**Polar metabolites detected in human serum from non-IBD adults by positive-mode reversed-phase LC-MS**

Serum was taken from adults without inflammatory bowel disease who were having colonoscopy for cancer screening or other non-IBD reasons. They served as controls in a study comparing Crohn disease and ulcerative colitis. After methanol protein precipitation, small polar molecules were measured by untargeted reversed-phase LC-MS/MS in positive ion mode.

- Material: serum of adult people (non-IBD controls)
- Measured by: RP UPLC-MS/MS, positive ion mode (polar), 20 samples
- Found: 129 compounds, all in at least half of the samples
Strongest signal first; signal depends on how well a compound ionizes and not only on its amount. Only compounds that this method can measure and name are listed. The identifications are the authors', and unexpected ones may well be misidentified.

{"rank": 1, "metabolite": "Glutamine"}
{"rank": 2, "metabolite": "Carnitine"}
{"rank": 3, "metabolite": "Valine"}
{"rank": 4, "metabolite": "Phenylalanine"}
{"rank": 5, "metabolite": "Arginine"}
{"rank": 6, "metabolite": "Leucine"}
{"rank": 7, "metabolite": "Isoleucine"}
{"rank": 8, "metabolite": "Histidine"}
{"rank": 9, "metabolite": "Creatinine"}
{"rank": 10, "metabolite": "Lysine"}
{"rank": 11, "metabolite": "Tryptophan"}
{"rank": 12, "metabolite": "Betaine"}
{"rank": 13, "metabolite": "Threonine"}
{"rank": 14, "metabolite": "Urea"}
{"rank": 15, "metabolite": "CAR 2:0"}
{"rank": 16, "metabolite": "Methionine"}
{"rank": 17, "metabolite": "Tyrosine"}
{"rank": 18, "metabolite": "Choline"}
{"rank": 19, "metabolite": "Glutamic acid"}
{"rank": 20, "metabolite": "Taurine"}
{"rank": 21, "metabolite": "Ornithine"}
{"rank": 22, "metabolite": "2-Piperidinone"}
{"rank": 23, "metabolite": "Stachydrine"}
{"rank": 24, "metabolite": "Glycine"}
{"rank": 25, "metabolite": "Pyroglutamine (tentative)"}
{"rank": 26, "metabolite": "ADMA or SDMA"}
{"rank": 27, "metabolite": "Cystine"}
{"rank": 28, "metabolite": "Homoarginine"}
{"rank": 29, "metabolite": "gamma-Glutamylglutamine"}
{"rank": 30, "metabolite": "Deoxycarnitine"}
{"rank": 31, "metabolite": "Tryptophan betaine"}
{"rank": 32, "metabolite": "Dimethylglycine"}
{"rank": 33, "metabolite": "3-Aminoisobutyric acid"}
{"rank": 34, "metabolite": "Trimethylamine N-oxide"}
{"rank": 35, "metabolite": "Kynurenine"}
{"rank": 36, "metabolite": "Caffeine"}
{"rank": 37, "metabolite": "N6,N6,N6-Trimethyllysine"}
{"rank": 38, "metabolite": "N-Methylproline"}
{"rank": 39, "metabolite": "Pro-Hyp-Pro"}
{"rank": 40, "metabolite": "CAR 3:0"}
{"rank": 41, "metabolite": "Phenylacetylglutamine"}
{"rank": 42, "metabolite": "N1-Methyl-2-pyridone-5-carboxamide"}
{"rank": 43, "metabolite": "Isovalerylcarnitine"}
{"rank": 44, "metabolite": "CAR 4:0"}
{"rank": 45, "metabolite": "Serotonin"}
{"rank": 46, "metabolite": "beta-Alanine"}
{"rank": 47, "metabolite": "N-Methylpipecolic acid"}
{"rank": 48, "metabolite": "Trigonelline"}
{"rank": 49, "metabolite": "Urocanic acid"}
{"rank": 50, "metabolite": "Cysteine"}
{"rank": 51, "metabolite": "7-Methylguanine"}
{"rank": 52, "metabolite": "Thioproline"}
{"rank": 53, "metabolite": "gamma-Glutamylglycine"}
{"rank": 54, "metabolite": "gamma-Glutamylalanine"}
{"rank": 55, "metabolite": "Methionine sulfoxide"}
{"rank": 56, "metabolite": "Theobromine"}
{"rank": 57, "metabolite": "Hypotaurine"}
{"rank": 58, "metabolite": "gamma-Glutamylvaline"}
{"rank": 59, "metabolite": "3-Hydroxybutyrylcarnitine"}
{"rank": 60, "metabolite": "1-Methyladenosine"}
{"rank": 61, "metabolite": "CAR 5:0"}
{"rank": 62, "metabolite": "Nicotinamide"}
{"rank": 63, "metabolite": "Cysteine-glutathione disulfide"}
{"rank": 64, "metabolite": "Ergothioneine"}
{"rank": 65, "metabolite": "N-Acetylcarnosine"}
{"rank": 66, "metabolite": "1-Methylnicotinamide"}
{"rank": 67, "metabolite": "gamma-Glutamylleucine"}
{"rank": 68, "metabolite": "Indolepropionic acid"}
{"rank": 69, "metabolite": "Glutarylcarnitine"}
{"rank": 70, "metabolite": "Isobutyrylcarnitine"}
{"rank": 71, "metabolite": "Cysteinylglycine disulfide"}
{"rank": 72, "metabolite": "Phosphocholine"}
{"rank": 73, "metabolite": "Kynurenic acid"}
{"rank": 74, "metabolite": "N-Acetylputrescine"}
{"rank": 75, "metabolite": "Leucylalanine"}
{"rank": 76, "metabolite": "CAR 6:0;DC"}
{"rank": 77, "metabolite": "N-Acetylneuraminic acid"}
{"rank": 78, "metabolite": "1-Methylimidazoleacetic acid"}
{"rank": 79, "metabolite": "Cysteinylglycine"}
{"rank": 80, "metabolite": "Adenine"}
{"rank": 81, "metabolite": "N-Acetylarginine"}
{"rank": 82, "metabolite": "Sarcosine"}
{"rank": 83, "metabolite": "Methionine sulfone"}
{"rank": 84, "metabolite": "Homostachydrine"}
{"rank": 85, "metabolite": "gamma-Glutamyl-epsilon-lysine"}
{"rank": 86, "metabolite": "3-Methoxytyrosine"}
{"rank": 87, "metabolite": "2-Aminoheptanoic acid"}
{"rank": 88, "metabolite": "gamma-Glutamyl-2-aminobutyric acid"}
{"rank": 89, "metabolite": "1-Pyrroline-5-carboxylic acid"}
{"rank": 90, "metabolite": "Succinylcarnitine"}
{"rank": 91, "metabolite": "3-Methylglutarylcarnitine"}
{"rank": 92, "metabolite": "gamma-Glutamylphenylalanine"}
{"rank": 93, "metabolite": "5-Hydroxylysine"}
{"rank": 94, "metabolite": "N-Acetylasparagine"}
{"rank": 95, "metabolite": "Prolylglycine"}
{"rank": 96, "metabolite": "Adipic acid"}
{"rank": 97, "metabolite": "Quinolinic acid"}
{"rank": 98, "metabolite": "CAR 8:0;DC"}
{"rank": 99, "metabolite": "Threonylphenylalanine"}
{"rank": 100, "metabolite": "N2,N2-Dimethylguanosine"}
{"rank": 101, "metabolite": "Methyl indole-3-acetate"}
{"rank": 102, "metabolite": "5'-Methylthioadenosine"}
{"rank": 103, "metabolite": "CAR 5:1"}
{"rank": 104, "metabolite": "gamma-Glutamylhistidine"}
{"rank": 105, "metabolite": "N-Acetyl-1-methylhistidine"}
{"rank": 106, "metabolite": "Glycerol 3-phosphate"}
{"rank": 107, "metabolite": "3-Ureidopropionic acid"}
{"rank": 108, "metabolite": "4-Guanidinobutanoic acid"}
{"rank": 109, "metabolite": "Theanine"}
{"rank": 110, "metabolite": "1-Methylinosine"}
{"rank": 111, "metabolite": "5-Hydroxyindoleacetic acid"}
{"rank": 112, "metabolite": "Imidazoleacetic acid"}
{"rank": 113, "metabolite": "7-Methylxanthine"}
{"rank": 114, "metabolite": "Adenosine"}
{"rank": 115, "metabolite": "Imidazolepropionic acid"}
{"rank": 116, "metabolite": "Methylmalonylcarnitine"}
{"rank": 117, "metabolite": "Cysteinesulfinic acid"}
{"rank": 118, "metabolite": "Ectoine"}
{"rank": 119, "metabolite": "Pimelylcarnitine or Methyladipoylcarnitine"}
{"rank": 120, "metabolite": "Cystathionine"}
{"rank": 121, "metabolite": "N4-Acetylcytidine"}
{"rank": 122, "metabolite": "Guanidinosuccinic acid"}
{"rank": 123, "metabolite": "N-Acetylproline"}
{"rank": 124, "metabolite": "Methylguanidine"}
{"rank": 125, "metabolite": "Glycylvaline"}
{"rank": 126, "metabolite": "Benzoylcarnitine"}
{"rank": 127, "metabolite": "N1,N12-Diacetylspermine"}
{"rank": 128, "metabolite": "gamma-Glutamylthreonine"}
{"rank": 129, "metabolite": "N-Acetylaspartylglutamic acid"}

Glutamine leads the list, followed by carnitine, the branched-chain and aromatic amino acids, creatinine and urea, which is a typical serum profile. Diet leaves clear traces, including caffeine, theobromine, trigonelline and the citrus betaine stachydrine. Signal also depends on how well each compound ionizes, so the order is only a rough guide to concentration.